Bacillus subtilis trhP2, tRNA hydroxylation protein P2 [O32035]

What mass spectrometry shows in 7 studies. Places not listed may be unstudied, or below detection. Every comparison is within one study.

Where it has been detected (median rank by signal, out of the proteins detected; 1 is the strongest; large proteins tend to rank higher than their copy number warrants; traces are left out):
cultured cells; #520 of 1700 (6 studies, 330 to 1100)
pellicle biofilm; #1200 of 2500 (1 study)

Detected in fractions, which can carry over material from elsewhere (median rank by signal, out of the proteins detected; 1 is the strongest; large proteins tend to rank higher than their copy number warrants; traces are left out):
cultured cells, soluble fraction; #320 of 1700 (1 study)

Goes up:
ymcA deletion vs wild type, late exponential phase, in Bacillus subtilis 168 cells grown in LB: 1.9-fold (n=4)
ymcA deletion vs (p)ppGpp0 parent, late exponential phase, in Bacillus subtilis 168 cells grown in LB: 1.8-fold (n=4)

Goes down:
3% ethanol (60 min) vs untreated, in Bacillus subtilis PY79 wild-type cells: 1.8-fold (n=3)
3% ethanol (60 min) vs untreated, in stressosome deletion strain, in Bacillus subtilis PY79 cells with clean deletion of rsbRA-rsbS and all other stressosome components: 1.7-fold (n=3)
3% ethanol (60 min) vs untreated, in rsbRA/rsbS stop-codon strain, in Bacillus subtilis PY79 cells with stop codons in rsbRA and rsbS and deletion of other stressosome components: 2.1-fold (n=3)
transition phase vs late exponential phase, wild type, in Bacillus subtilis 168 cells grown in LB: 2-fold (n=4)
transition phase vs late exponential phase, ymcA deletion, in Bacillus subtilis 168 cells grown in LB: 1.8-fold (n=4)
20 h vs 8 h of biofilm growth, in pellicle biofilm of Bacillus subtilis NCIB 3610: 5.6-fold (n=3)
32 h vs 8 h of biofilm growth, in pellicle biofilm of Bacillus subtilis NCIB 3610: 4.3-fold (n=3)